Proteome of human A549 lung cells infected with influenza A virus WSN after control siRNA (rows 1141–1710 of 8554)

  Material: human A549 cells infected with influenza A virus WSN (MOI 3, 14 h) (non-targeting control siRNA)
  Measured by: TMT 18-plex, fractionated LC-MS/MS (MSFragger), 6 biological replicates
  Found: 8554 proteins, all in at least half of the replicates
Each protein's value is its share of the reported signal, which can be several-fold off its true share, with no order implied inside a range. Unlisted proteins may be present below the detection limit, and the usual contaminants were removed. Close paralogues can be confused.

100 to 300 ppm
gene	description
ABCC4	ATP-binding cassette sub-family C member 4
ACBD5	Acyl-CoA-binding domain-containing protein 5
ACO1	Cytoplasmic aconitate hydratase
ACSL1	Long-chain-fatty-acid--CoA ligase 1
ACSL4	Long-chain-fatty-acid--CoA ligase 4
ADH5	Alcohol dehydrogenase class-3
AHSA1	Activator of 90 kDa heat shock protein ATPase homolog 1
AKAP1	A-kinase anchor protein 1, mitochondrial
ALDH7A1	Alpha-aminoadipic semialdehyde dehydrogenase
ANP32A	Acidic leucine-rich nuclear phosphoprotein 32 family member A
ANXA13	Annexin A13
ANXA3	Annexin A3
AP1G1	AP-1 complex subunit gamma-1
AP2A2	AP-2 complex subunit alpha-2
AP2M1	AP-2 complex subunit mu
AP3B1	AP-3 complex subunit beta-1
AP3D1	AP-3 complex subunit delta-1
ARHGDIA	Rho GDP-dissociation inhibitor 1
ARPC4	Actin-related protein 2/3 complex subunit 4
ASCC3	Activating signal cointegrator 1 complex subunit 3
ATP13A1	Endoplasmic reticulum transmembrane helix translocase
ATP1B1	Sodium/potassium-transporting ATPase subunit beta-1
ATP2C1	Calcium-transporting ATPase type 2C member 1
ATP5F1E	ATP synthase F(1) complex subunit epsilon, mitochondrial
ATP5MG	ATP synthase F(0) complex subunit g, mitochondrial
ATP6V0A1	V-type proton ATPase 116 kDa subunit a 1
ATXN2	Ataxin-2
BAIAP2L1	BAR/IMD domain-containing adapter protein 2-like 1
BAZ1A	Bromodomain adjacent to zinc finger domain protein 1A
BCCIP	BRCA2 and CDKN1A-interacting protein
BCL2L13	Bcl-2-like protein 13
BCR	Breakpoint cluster region protein
BIRC6	Dual E2 ubiquitin-conjugating enzyme/E3 ubiquitin-protein ligase BIRC6
BRD4	Bromodomain-containing protein 4
BRD7	Bromodomain-containing protein 7
BTAF1	TATA-binding protein-associated factor 172
C11orf98	Uncharacterized protein C11orf98
CAMSAP2	Calmodulin-regulated spectrin-associated protein 2
CAP1	Adenylyl cyclase-associated protein 1
CAPN2	Calpain-2 catalytic subunit
CAPZA1	F-actin-capping protein subunit alpha-1
CASK	Peripheral plasma membrane protein CASK
CAVIN2	Caveolae-associated protein 2
CBX3	Chromobox protein homolog 3
CBX5	Chromobox protein homolog 5
CC2D1B	Coiled-coil and C2 domain-containing protein 1B
CCDC86	Coiled-coil domain-containing protein 86
CD109	CD109 antigen
CD2AP	CD2-associated protein
CD2BP2	CD2 antigen cytoplasmic tail-binding protein 2
CD9	CD9 antigen
CDC27	Cell division cycle protein 27 homolog
CDC37	Hsp90 co-chaperone Cdc37
CDC42	Cell division control protein 42 homolog
CDC73	Parafibromin
CDK11B	Cyclin-dependent kinase 11B
CDK5RAP3	CDK5 regulatory subunit-associated protein 3
CGN	Cingulin
CHAMP1	Chromosome alignment-maintaining phosphoprotein 1
CHD2	Chromodomain-helicase-DNA-binding protein 2
CHD3	Chromodomain-helicase-DNA-binding protein 3
CHP1	Calcineurin B homologous protein 1
CLMN	Calmin
CLTA	Clathrin light chain A
CLUH	Clustered mitochondria protein homolog
CMAS	N-acylneuraminate cytidylyltransferase
CNDP2	Cytosolic non-specific dipeptidase
COLGALT1	Procollagen galactosyltransferase 1
COTL1	Coactosin-like protein
COX14	Cytochrome c oxidase assembly protein COX14
COX6C	Cytochrome c oxidase subunit 6C
CPD	Carboxypeptidase D
CPSF7	Cleavage and polyadenylation specificity factor subunit 7
CSTF3	Cleavage stimulation factor subunit 3
CTBP2	C-terminal-binding protein 2
CTCF	Transcriptional repressor CTCF
CUL1	Cullin-1
CUX1	Homeobox protein cut-like 1
CWC22	Pre-mRNA-splicing factor CWC22 homolog
DAP3	Small ribosomal subunit protein mS29
DAPK1	Death-associated protein kinase 1
DCTN2	Dynactin subunit 2
DDB2	DNA damage-binding protein 2
DDX10	Probable ATP-dependent RNA helicase DDX10
DDX28	Probable ATP-dependent RNA helicase DDX28
DDX47	Probable ATP-dependent RNA helicase DDX47
DDX52	Probable ATP-dependent RNA helicase DDX52
DDX56	Probable ATP-dependent RNA helicase DDX56
DECR2	Peroxisomal 2,4-dienoyl-CoA reductase [(3E)-enoyl-CoA-producing]
DHRS7	Dehydrogenase/reductase SDR family member 7
DHX38	Pre-mRNA-splicing factor ATP-dependent RNA helicase PRP16
DIABLO	Diablo IAP-binding mitochondrial protein
DIAPH1	Protein diaphanous homolog 1
DICER1	Endoribonuclease Dicer
DIMT1	Dimethyladenosine transferase
DLG5	Disks large homolog 5
DNAJC10	DnaJ homolog subfamily C member 10
DNAJC8	DnaJ homolog subfamily C member 8
DNM1L	Dynamin-1-like protein
DOCK10	Dedicator of cytokinesis protein 10
DOCK5	Dedicator of cytokinesis protein 5
DYNC1I2	Cytoplasmic dynein 1 intermediate chain 2
ECPAS	Proteasome adapter and scaffold protein ECM29
EIF1AX	Eukaryotic translation initiation factor 1A, X-chromosomal
EIF3E	Eukaryotic translation initiation factor 3 subunit E
EIF3H	Eukaryotic translation initiation factor 3 subunit H
EIF3M	Eukaryotic translation initiation factor 3 subunit M
EIF4H	Eukaryotic translation initiation factor 4H
ELAC2	Zinc phosphodiesterase ELAC protein 2
EPDR1	Mammalian ependymin-related protein 1
EPHB2	Ephrin type-B receptor 2
ERBIN	Erbin
ERGIC1	Endoplasmic reticulum-Golgi intermediate compartment protein 1
ERMP1	Endoplasmic reticulum metallopeptidase 1
ESYT2	Extended synaptotagmin-2
ETF1	Eukaryotic peptide chain release factor subunit 1
EWSR1	RNA-binding protein EWS
EXOSC2	Exosome complex component RRP4
FADS2	Acyl-CoA 6-desaturase
FAM50A	Protein FAM50A
FARSA	Phenylalanine--tRNA ligase alpha subunit
FEN1	Flap endonuclease 1
FKBP3	Peptidyl-prolyl cis-trans isomerase FKBP3
FLII	Protein flightless-1 homolog
FSCN1	Fascin
GAA	Lysosomal alpha-glucosidase
GALK1	Galactokinase
GALNT2	Polypeptide N-acetylgalactosaminyltransferase 2
GALNT7	N-acetylgalactosaminyltransferase 7
GART	Trifunctional purine biosynthetic protein adenosine-3
GGH	Gamma-glutamyl hydrolase
GNB1	Guanine nucleotide-binding protein G(I)/G(S)/G(T) subunit beta-1
GNL2	Nucleolar GTP-binding protein 2
GNS	N-acetylglucosamine-6-sulfatase
GOLGA3	Golgin subfamily A member 3
GOLM1	Golgi membrane protein 1
GPATCH4	G patch domain-containing protein 4
GSPT1	Eukaryotic peptide chain release factor GTP-binding subunit ERF3A
GTF2F2	General transcription factor IIF subunit 2
GTF3C3	General transcription factor 3C polypeptide 3
GTF3C4	General transcription factor 3C polypeptide 4
HACD3	Very-long-chain (3R)-3-hydroxyacyl-CoA dehydratase 3
HARS2	Histidine--tRNA ligase, mitochondrial
HDAC1	Histone deacetylase 1
HEATR5B	HEAT repeat-containing protein 5B
HIBCH	3-hydroxyisobutyryl-CoA hydrolase, mitochondrial
HIP1	Huntingtin-interacting protein 1
HMGN1	Non-histone chromosomal protein HMG-14
HMOX2	Heme oxygenase 2
HNRNPLL	Heterogeneous nuclear ribonucleoprotein L-like
IDE	Insulin-degrading enzyme
INA	Alpha-internexin
IPO4	Importin-4
IQGAP2	Ras GTPase-activating-like protein IQGAP2
ITPRID2	Protein ITPRID2
KDM1A	Lysine-specific histone demethylase 1A
KIDINS220	Kinase D-interacting substrate of 220 kDa
KMT2B	Histone-lysine N-methyltransferase 2B
LACTB	Serine beta-lactamase-like protein LACTB, mitochondrial
LAMP1	Lysosome-associated membrane glycoprotein 1
LEMD2	LEM domain-containing protein 2
LGALS3	Galectin-3
LIMA1	LIM domain and actin-binding protein 1
LIMCH1	LIM and calponin homology domains-containing protein 1
LNPEP	Leucyl-cystinyl aminopeptidase
LRPAP1	Alpha-2-macroglobulin receptor-associated protein
LTA4H	Leukotriene A-4 hydrolase
MACROH2A2	Core histone macro-H2A.2
MAD1L1	Mitotic spindle assembly checkpoint protein MAD1
MAGOH	Protein mago nashi homolog
MAGT1	Dolichyl-diphosphooligosaccharide--protein glycosyltransferase subunit MAGT1
MARCKS	Myristoylated alanine-rich C-kinase substrate
MAVS	Mitochondrial antiviral-signaling protein
MCCC2	Methylcrotonoyl-CoA carboxylase beta chain, mitochondrial
MDC1	Mediator of DNA damage checkpoint protein 1
ME1	NADP-dependent malic enzyme
MECP2	Methyl-CpG-binding protein 2
MPHOSPH10	U3 small nucleolar ribonucleoprotein protein MPP10
MRE11	Double-strand break repair protein MRE11
MRPL11	Large ribosomal subunit protein uL11m
MRPL2	Large ribosomal subunit protein uL2m
MRPL3	Large ribosomal subunit protein uL3m
MRPL37	Large ribosomal subunit protein mL37
MRPL44	Large ribosomal subunit protein mL44
MRPL45	Large ribosomal subunit protein mL45
MRPL9	Large ribosomal subunit protein bL9m
MRPS2	Small ribosomal subunit protein uS2m
MRPS5	Small ribosomal subunit protein uS5m
MRRF	Ribosome-recycling factor, mitochondrial
MSI2	RNA-binding protein Musashi homolog 2
MTA1	Metastasis-associated protein MTA1
MTIF2	Translation initiation factor IF-2, mitochondrial
MYEF2	Myelin expression factor 2
MYLK	Myosin light chain kinase, smooth muscle
MYO1E	Unconventional myosin-Ie
NAP1L1	Nucleosome assembly protein 1-like 1
NAPA	Alpha-soluble NSF attachment protein
NCAPH	Condensin complex subunit 2
NCBP1	Nuclear cap-binding protein subunit 1
NCOA5	Nuclear receptor coactivator 5
NCOR1	Nuclear receptor corepressor 1
NDUFA10	NADH dehydrogenase [ubiquinone] 1 alpha subcomplex subunit 10, mitochondrial
NDUFS7	NADH dehydrogenase [ubiquinone] iron-sulfur protein 7, mitochondrial
NEPRO	Nucleolus and neural progenitor protein
NFS1	Cysteine desulfurase
NHERF1	Na(+)/H(+) exchange regulatory cofactor NHE-RF1
NIBAN2	Protein Niban 2
NIFK	MKI67 FHA domain-interacting nucleolar phosphoprotein
NIPSNAP2	Protein NipSnap homolog 2
NLRP2	NACHT, LRR and PYD domains-containing protein 2
NOL10	Nucleolar protein 10
NOL6	Nucleolar protein 6
NOMO1	BOS complex subunit NOMO1
NOMO2	BOS complex subunit NOMO2
NSDHL	Sterol-4-alpha-carboxylate 3-dehydrogenase, decarboxylating
NUCKS1	Nuclear ubiquitous casein and cyclin-dependent kinase substrate 1
NUDT9	ADP-ribose pyrophosphatase, mitochondrial
NUFIP2	FMR1-interacting protein NUFIP2
NUP188	Nucleoporin NUP188
NUP85	Nuclear pore complex protein Nup85
NUP88	Nuclear pore complex protein Nup88
NXF1	Nuclear RNA export factor 1
OCIAD2	OCIA domain-containing protein 2
OSBPL8	Oxysterol-binding protein-related protein 8
OXA1L	Mitochondrial inner membrane protein OXA1L
P4HA1	Prolyl 4-hydroxylase subunit alpha-1
PALLD	Palladin
PAPSS2	Bifunctional 3'-phosphoadenosine 5'-phosphosulfate synthase 2
PCF11	Pre-mRNA cleavage complex 2 protein Pcf11
PCK2	Phosphoenolpyruvate carboxykinase [GTP], mitochondrial
PDAP1	28 kDa heat- and acid-stable phosphoprotein
PDLIM1	PDZ and LIM domain protein 1
PDZD8	PDZ domain-containing protein 8
PGM1	Phosphoglucomutase-1
PHF6	PHD finger protein 6
PHGDH	D-3-phosphoglycerate dehydrogenase
PIGO	GPI ethanolamine phosphate transferase 3, catalytic subunit
PKP2	Plakophilin-2
PLOD1	Procollagen-lysine,2-oxoglutarate 5-dioxygenase 1
PMPCB	Mitochondrial-processing peptidase subunit beta
POLR1A	DNA-directed RNA polymerase I subunit RPA1
POLR3D	DNA-directed RNA polymerase III subunit RPC4
PPAN	Suppressor of SWI4 1 homolog
PPL	Periplakin
PPM1B	Protein phosphatase 1B
PPP4R3A	Serine/threonine-protein phosphatase 4 regulatory subunit 3A
PRDX4	Peroxiredoxin-4
PRMT5	Protein arginine N-methyltransferase 5
PSMA5	Proteasome subunit alpha type-5
PSMB5	Proteasome subunit beta type-5
PSMD14	26S proteasome non-ATPase regulatory subunit 14
PSMD4	26S proteasome non-ATPase regulatory subunit 4
PSMD8	26S proteasome non-ATPase regulatory subunit 8
PTGES3	Prostaglandin E synthase 3
PTGR1	Prostaglandin reductase 1
PTPN1	Tyrosine-protein phosphatase non-receptor type 1
PUS1	Pseudouridylate synthase 1 homolog
PYCR1	Pyrroline-5-carboxylate reductase 1, mitochondrial
RAB14	Ras-related protein Rab-14
RAB35	Ras-related protein Rab-35
RAN	GTP-binding nuclear protein Ran
RBBP5	Retinoblastoma-binding protein 5
RBM12	RNA-binding protein 12
RBM12B	RNA-binding protein 12B
RBM15	RNA-binding protein 15
RBM6	RNA-binding protein 6
RBM8A	RNA-binding protein 8A
RDH14	Retinol dehydrogenase 14
RETSAT	All-trans-retinol 13,14-reductase
RFC2	Replication factor C subunit 2
RFC3	Replication factor C subunit 3
RICTOR	Rapamycin-insensitive companion of mTOR
RNMT	mRNA cap guanine-N(7) methyltransferase
RNPEP	Aminopeptidase B
RPA1	Replication protein A 70 kDa DNA-binding subunit
RPL22	Large ribosomal subunit protein eL22
RPS23	Small ribosomal subunit protein uS12
RPS29	Small ribosomal subunit protein uS14
RPS6KA3	Ribosomal protein S6 kinase alpha-3
RREB1	Ras-responsive element-binding protein 1
RTRAF	RNA transcription, translation and transport factor protein
SAMM50	Sorting and assembly machinery component 50 homolog
SARS2	Serine--tRNA ligase, mitochondrial
SBDS	Ribosome maturation protein SBDS
SCAF1	Splicing factor, arginine/serine-rich 19
SCAMP3	Secretory carrier-associated membrane protein 3
SEC24C	Protein transport protein Sec24C
SEC62	Translocation protein SEC62
SEC63	Translocation protein SEC63 homolog
SERPINB1	Leukocyte elastase inhibitor
SF1	Splicing factor 1
SF3A2	Splicing factor 3A subunit 2
SHTN1	Shootin-1
SIN3A	Paired amphipathic helix protein Sin3a
SKIC2	Superkiller complex protein 2
SKIC3	Superkiller complex protein 3
SLC25A1	Tricarboxylate transport protein, mitochondrial
SLC25A12	Electrogenic aspartate/glutamate antiporter SLC25A12, mitochondrial
SLC25A20	Mitochondrial carnitine/acylcarnitine carrier protein
SLC27A2	Long-chain fatty acid transport protein 2
SLC2A1	Solute carrier family 2, facilitated glucose transporter member 1
SLC4A1AP	Kanadaptin
SLC4A2	Anion exchange protein 2
SLC4A4	Electrogenic sodium bicarbonate cotransporter 1
SLC5A3	Sodium/myo-inositol cotransporter
SMAP	Small acidic protein
SMARCA2	SWI/SNF-related matrix-associated actin-dependent regulator of chromatin subfamily A member 2
SMC5	Structural maintenance of chromosomes protein 5
SNRNP48	U11/U12 small nuclear ribonucleoprotein 48 kDa protein
SPAG9	C-Jun-amino-terminal kinase-interacting protein 4
SPCS2	Signal peptidase complex subunit 2
SPECC1	Cytospin-B
SPEN	Msx2-interacting protein
SPTLC1	Serine palmitoyltransferase 1
SRBD1	S1 RNA-binding domain-containing protein 1
SRP14	Signal recognition particle 14 kDa protein
SRP54	Signal recognition particle subunit SRP54
SRP9	Signal recognition particle 9 kDa protein
SRPRA	Signal recognition particle receptor subunit alpha
SRPRB	Signal recognition particle receptor subunit beta
SRRM1	Serine/arginine repetitive matrix protein 1
SRSF11	Serine/arginine-rich splicing factor 11
SSR1	Translocon-associated protein subunit alpha
STAG2	Cohesin subunit SA-2
STIM1	Stromal interaction molecule 1
STT3A	Dolichyl-diphosphooligosaccharide--protein glycosyltransferase subunit STT3A
STX5	Syntaxin-5
SUN1	SUN domain-containing protein 1
SUPV3L1	ATP-dependent RNA helicase SUPV3L1, mitochondrial
SURF6	Surfeit locus protein 6
TAOK1	Serine/threonine-protein kinase TAO1
TBRG4	FAST kinase domain-containing protein 4
TCF20	Transcription factor 20
TERF2	Telomeric repeat-binding factor 2
TEX10	Testis-expressed protein 10
TLN2	Talin-2
TM9SF2	Transmembrane 9 superfamily member 2
TM9SF3	Transmembrane 9 superfamily member 3
TMED7	Transmembrane emp24 domain-containing protein 7
TMED9	Transmembrane emp24 domain-containing protein 9
TMEM126A	Transmembrane protein 126A
TMF1	TATA element modulatory factor
TMSB4X	Thymosin beta-4
TMX3	Protein disulfide-isomerase TMX3
TNPO1	Transportin-1
TOMM20	Mitochondrial import receptor subunit TOM20 homolog
TOMM40	Mitochondrial import receptor subunit TOM40 homolog
TOMM5	Mitochondrial import receptor subunit TOM5 homolog
TP53I3	Quinone oxidoreductase PIG3
TPM2	Tropomyosin beta chain
TPT1	Translationally-controlled tumor protein
TRMT6	tRNA (adenine(58)-N(1))-methyltransferase non-catalytic subunit TRM6
TSR1	Pre-rRNA-processing protein TSR1 homolog
TWF1	Twinfilin-1
UBAP2L	Ubiquitin-associated protein 2-like
UBQLN1	Ubiquilin-1
UFD1	Ubiquitin recognition factor in ER-associated degradation protein 1
UGP2	UTP--glucose-1-phosphate uridylyltransferase
UQCC6	Ubiquinol-cytochrome c reductase complex assembly factor 6
UQCRB	Cytochrome b-c1 complex subunit 7
USP10	Ubiquitin carboxyl-terminal hydrolase 10
USP24	Ubiquitin carboxyl-terminal hydrolase 24
USP34	Ubiquitin carboxyl-terminal hydrolase 34
UTP4	U3 small nucleolar RNA-associated protein 4 homolog
UTP6	U3 small nucleolar RNA-associated protein 6 homolog
VAT1	Synaptic vesicle membrane protein VAT-1 homolog
VCAN	Versican core protein
VIRMA	Protein virilizer homolog
VPS13A	Intermembrane lipid transfer protein VPS13A
VRK1	Serine/threonine-protein kinase VRK1
VWA8	von Willebrand factor A domain-containing protein 8
WDR11	WD repeat-containing protein 11
WDR12	Ribosome biogenesis protein WDR12
WDR33	pre-mRNA 3' end processing protein WDR33
WDR43	WD repeat-containing protein 43
WDR75	WD repeat-containing protein 75
WDR82	WD repeat-containing protein 82
WNK1	Serine/threonine-protein kinase WNK1
XPO5	Exportin-5
XPO7	Exportin-7
YWHAH	14-3-3 protein eta
ZC3H13	Zinc finger CCCH domain-containing protein 13
ZC3H18	Zinc finger CCCH domain-containing protein 18
ZMYND8	MYND-type zinc finger-containing chromatin reader ZMYND8
ZNF512	Zinc finger protein 512

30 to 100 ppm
gene	protein
AATF	Protein AATF
ABCE1	ATP-binding cassette sub-family E member 1
ACAT2	Acetyl-CoA acetyltransferase, cytosolic
ACOX1	Peroxisomal acyl-coenzyme A oxidase 1
ACTL6A	Actin-like protein 6A
AGK	Acylglycerol kinase, mitochondrial
ALDH3B1	Aldehyde dehydrogenase family 3 member B1
ALDH4A1	Delta-1-pyrroline-5-carboxylate dehydrogenase, mitochondrial
ARPC5	Actin-related protein 2/3 complex subunit 5
ASNS	Asparagine synthetase [glutamine-hydrolyzing]
ATP6V1C1	V-type proton ATPase subunit C 1
ATP6V1E1	V-type proton ATPase subunit E 1
BCAT2	Branched-chain-amino-acid aminotransferase, mitochondrial
BLVRA	Biliverdin reductase A
BTF3	Transcription factor BTF3
BYSL	Bystin
CD151	CD151 antigen
CDK2AP1	Cyclin-dependent kinase 2-associated protein 1
CDKAL1	Threonylcarbamoyladenosine tRNA methylthiotransferase
CES1	Liver carboxylesterase 1
CHD1L	Chromodomain-helicase-DNA-binding protein 1-like
CHD8	Chromodomain-helicase-DNA-binding protein 8
CHERP	Calcium homeostasis endoplasmic reticulum protein
CLASP2	CLIP-associating protein 2
CLCC1	Chloride channel CLIC-like protein 1
CNOT3	CCR4-NOT transcription complex subunit 3
COG1	Conserved oligomeric Golgi complex subunit 1
CRIP1	Cysteine-rich protein 1
CSNK1A1	Casein kinase I isoform alpha
CSTF1	Cleavage stimulation factor subunit 1
CYP2S1	Cytochrome P450 2S1
DCAF1	DDB1- and CUL4-associated factor 1
DCAF13	DDB1- and CUL4-associated factor 13
DCTPP1	dCTP pyrophosphatase 1
DHX16	Pre-mRNA-splicing factor ATP-dependent RNA helicase DHX16
DHX36	ATP-dependent DNA/RNA helicase DHX36
DIS3	Exosome complex exonuclease RRP44
DLAT	Dihydrolipoyllysine-residue acetyltransferase component of pyruvate dehydrogenase complex, mitochondrial
DNAJB11	DnaJ homolog subfamily B member 11
DRG1	Developmentally-regulated GTP-binding protein 1
EDF1	Endothelial differentiation-related factor 1
EEF1A2	Elongation factor 1-alpha 2
EHBP1	EH domain-binding protein 1
EHD2	EH domain-containing protein 2
EIF2A	Eukaryotic translation initiation factor 2A
EIF2AK2	Interferon-induced, double-stranded RNA-activated protein kinase
EIF3F	Eukaryotic translation initiation factor 3 subunit F
EMC7	Endoplasmic reticulum membrane protein complex subunit 7
EMG1	Ribosomal RNA small subunit methyltransferase NEP1
ERC1	ELKS/Rab6-interacting/CAST family member 1
ERI1	3'-5' exoribonuclease 1
ERLIN1	Erlin-1
EXOSC9	Exosome complex component RRP45
FAF2	FAS-associated factor 2
FKBP2	Peptidyl-prolyl cis-trans isomerase FKBP2
FNDC3B	Fibronectin type III domain-containing protein 3B
FTO	Alpha-ketoglutarate-dependent dioxygenase FTO
GCLM	Glutamate--cysteine ligase regulatory subunit
GLOD4	Glyoxalase domain-containing protein 4
GNPAT	Dihydroxyacetone phosphate acyltransferase
GOLGA2	Golgin subfamily A member 2
GOSR1	Golgi SNAP receptor complex member 1
GPAT3	Glycerol-3-phosphate acyltransferase 3
GPATCH11	G patch domain-containing protein 11
GPATCH8	G patch domain-containing protein 8
GTF3C5	General transcription factor 3C polypeptide 5
HADH	Hydroxyacyl-coenzyme A dehydrogenase, mitochondrial
HAX1	HCLS1-associated protein X-1
HMGB3	High mobility group protein B3
HMOX1	Heme oxygenase 1
HPCAL1	Hippocalcin-like protein 1
IDH3G	Isocitrate dehydrogenase [NAD] subunit gamma, mitochondrial
IKBIP	Inhibitor of nuclear factor kappa-B kinase-interacting protein
ILK	Scaffold protein ILK
ILVBL	2-hydroxyacyl-CoA lyase 2
INTS1	Integrator complex subunit 1
IST1	IST1 homolog
ITGB5	Integrin beta-5
KANK2	KN motif and ankyrin repeat domain-containing protein 2
KDM3B	Lysine-specific demethylase 3B
KIF11	Kinesin-like protein KIF11
KIF14	Kinesin-like protein KIF14
KLC1	Kinesin light chain 1
LAS1L	Ribosomal biogenesis protein LAS1L
LEMD3	Inner nuclear membrane protein Man1
LRP1	Prolow-density lipoprotein receptor-related protein 1
LRRC47	Leucine-rich repeat-containing protein 47
LYAR	Cell growth-regulating nucleolar protein
MAN2A1	Alpha-mannosidase 2
MAT2B	Methionine adenosyltransferase 2 subunit beta
MCU	Calcium uniporter protein, mitochondrial
METAP2	Methionine aminopeptidase 2
MICU1	Calcium uptake protein 1, mitochondrial
MIF	Macrophage migration inhibitory factor
MPHOSPH6	M-phase phosphoprotein 6
MRPS7	Small ribosomal subunit protein uS7m
MTCH2	Mitochondrial carrier homolog 2
MTCL1	Microtubule cross-linking factor 1
MTUS1	Microtubule-associated tumor suppressor 1
NAXE	NAD(P)H-hydrate epimerase
NDUFB6	NADH dehydrogenase [ubiquinone] 1 beta subcomplex subunit 6
NDUFS2	NADH dehydrogenase [ubiquinone] iron-sulfur protein 2, mitochondrial
NDUFS3	NADH dehydrogenase [ubiquinone] iron-sulfur protein 3, mitochondrial
NEMF	Ribosome quality control complex subunit NEMF
NHLRC2	NHL repeat-containing protein 2
NMT1	Glycylpeptide N-tetradecanoyltransferase 1
NOC4L	Nucleolar complex protein 4 homolog
NUMB	Protein numb homolog
PACSIN2	Protein kinase C and casein kinase substrate in neurons protein 2
PAK4	Serine/threonine-protein kinase PAK 4
PALS2	Protein PALS2
PBDC1	Protein PBDC1
PBRM1	Protein polybromo-1
PCID2	PCI domain-containing protein 2
PCM1	Pericentriolar material 1 protein
PCYT1A	Choline-phosphate cytidylyltransferase A
PDCD5	Programmed cell death protein 5
PELP1	Proline-, glutamic acid- and leucine-rich protein 1
PHIP	PH-interacting protein
PI4KA	Phosphatidylinositol 4-kinase alpha
PIAS4	E3 SUMO-protein ligase PIAS4
PIK3C2A	Phosphatidylinositol 4-phosphate 3-kinase C2 domain-containing subunit alpha
PLCB3	1-phosphatidylinositol 4,5-bisphosphate phosphodiesterase beta-3
PLCD3	1-phosphatidylinositol 4,5-bisphosphate phosphodiesterase delta-3
PLOD2	Procollagen-lysine,2-oxoglutarate 5-dioxygenase 2
PLOD3	Multifunctional procollagen lysine hydroxylase and glycosyltransferase LH3
PLRG1	Pleiotropic regulator 1
PNP	Purine nucleoside phosphorylase
PNPLA6	Patatin-like phospholipase domain-containing protein 6
POLDIP3	Polymerase delta-interacting protein 3
POLR1E	DNA-directed RNA polymerase I subunit RPA49
POLRMT	DNA-directed RNA polymerase, mitochondrial
PPHLN1	Periphilin-1
PPIL1	Peptidyl-prolyl cis-trans isomerase-like 1
PPME1	Protein phosphatase methylesterase 1
PPP1R10	Serine/threonine-protein phosphatase 1 regulatory subunit 10
PRKAR2A	cAMP-dependent protein kinase type II-alpha regulatory subunit
PRPF39	Pre-mRNA-processing factor 39
PRPSAP2	Phosphoribosyl pyrophosphate synthase-associated protein 2
PRRC2A	Protein PRRC2A
PSMA2	Proteasome subunit alpha type-2
PSMA6	Proteasome subunit alpha type-6
PSMB1	Proteasome subunit beta type-1
PSMB2	Proteasome subunit beta type-2
PSMB7	Proteasome subunit beta type-7
PUM1	Pumilio homolog 1
PUS7	Pseudouridylate synthase 7 homolog
PYGL	Glycogen phosphorylase, liver form
RAB13	Ras-related protein Rab-13
RBM34	RNA-binding protein 34
REXO4	RNA exonuclease 4
RFC4	Replication factor C subunit 4
RIOX2	Ribosomal oxygenase 2
RRP15	RRP15-like protein
RRP8	Ribosomal RNA-processing protein 8
RTF1	RNA polymerase-associated protein RTF1 homolog
SEC23A	Protein transport protein Sec23A
SKP1	S-phase kinase-associated protein 1
SLC27A4	Long-chain fatty acid transport protein 4
SMPD2	Sphingomyelin phosphodiesterase 2
SMPD4	Sphingomyelin phosphodiesterase 4
SNRPF	Small nuclear ribonucleoprotein F
SPATS2L	SPATS2-like protein
SPG7	Mitochondrial inner membrane m-AAA protease component paraplegin
SREK1	Splicing regulatory glutamine/lysine-rich protein 1
STAU1	Double-stranded RNA-binding protein Staufen homolog 1
STOM	Stomatin
STRAP	Serine-threonine kinase receptor-associated protein
SURF4	Surfeit locus protein 4
TGM2	Protein-glutamine gamma-glutamyltransferase 2
TIMM10	Mitochondrial import inner membrane translocase subunit Tim10
TMEM109	Voltage-gated monoatomic cation channel TMEM109
TMTC3	Protein O-mannosyl-transferase TMTC3
TNS3	Tensin-3
TRA2B	Transformer-2 protein homolog beta
TRIM16	Tripartite motif-containing protein 16
TRIM25	E3 ubiquitin/ISG15 ligase TRIM25
TRMT1L	tRNA (guanine(27)-N(2))-dimethyltransferase
TST	Thiosulfate sulfurtransferase
UBE2M	NEDD8-conjugating enzyme Ubc12
USP5	Ubiquitin carboxyl-terminal hydrolase 5
UTP18	U3 small nucleolar RNA-associated protein 18 homolog
XPC	DNA repair protein complementing XP-C cells
YME1L1	ATP-dependent zinc metalloprotease YME1L1
ZNF185	Zinc finger protein 185